TG 18:0_18:1_19:0

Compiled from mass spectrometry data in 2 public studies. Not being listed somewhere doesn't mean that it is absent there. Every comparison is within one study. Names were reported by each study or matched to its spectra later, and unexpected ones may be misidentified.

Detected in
* bone (Homo sapiens) — 1 study
* mPDAC1 cells (Mus musculus) — 1 study
* pancreatic cancer cells (Mus musculus) — 1 study

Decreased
* KrasG12D; Trp53-null mouse pancreatic ductal adenocarcinoma cells (mPDAC1) cultured in RPMI-1640; lipid-depleted vs lipid-replete serum, in RPMI: 2.7x (n=3)
* KrasG12D; Trp53-null mouse pancreatic ductal adenocarcinoma cells (mPDAC1) cultured in TIFM; lipid-depleted vs lipid-replete serum, in TIFM: 3.7x (n=3)
* KrasG12D; Trp53-null mouse pancreatic ductal adenocarcinoma cells (mPDAC1) cultured in TIFM supplemented with 1.149 mM arginine vs KrasG12D; Trp53-null mouse pancreatic ductal adenocarcinoma cells (mPDAC1) cultured in TIFM; arginine supplementation (1.149 mM) vs none, in TIFM with lipid-replete serum: 2.3x (n=3)